Bos taurus SSRP1 – FACT complex subunit SSRP1

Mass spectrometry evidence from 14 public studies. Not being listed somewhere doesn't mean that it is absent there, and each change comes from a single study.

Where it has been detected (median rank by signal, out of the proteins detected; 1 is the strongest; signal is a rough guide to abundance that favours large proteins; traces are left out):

  MDBK cells (Bos taurus with Caprine alphaherpesvirus 1) — rank 500 of 3100 (1 study)
  peripheral blood lymphocytes — rank 400 of 1900 (1 study)
  MDBK cells — rank 550 of 3100 (1 study)
  myoblasts — rank 990 of 4800 (1 study)
  blastocyst — rank 750 of 2200 (2 studies, 580 to 920)
  granulosa cells — rank 1300 of 4100 (1 study)
  anterior pituitary — rank 1400 of 3800 (1 study)
  arcuate nucleus — rank 1500 of 4300 (1 study)
  rumen epithelium — rank 1300 of 3000 (1 study)
  testis — rank 1700 of 4400 (1 study)
  embryo — rank 1100 of 1700 (1 study)
  submandibular gland — rank 1700 of 3100 (1 study)

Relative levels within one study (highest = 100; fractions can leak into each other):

  ovarian cortex decellularized extracellular matrix 100, ovarian medulla decellularized extracellular matrix 85, endometrium decellularized extracellular matrix 62, oviduct decellularized extracellular matrix 45

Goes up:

  blastocyst vs 8-12 cell stage [pools of 4 in vivo-developed embryos from Holstein donor cows]: 5x (n=4)

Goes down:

  conventional differentiation medium vs undifferentiated myoblasts in myoblast medium [primary bovine myoblast lines derived from skeletal muscle and expanded in culture]: 2.1x (n=2)

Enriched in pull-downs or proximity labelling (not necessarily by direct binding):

  anti-alpha4s pull-down vs OX8 control antibody pull-down [immunoprecipitates from bovine testis]: 9.6x (n=4)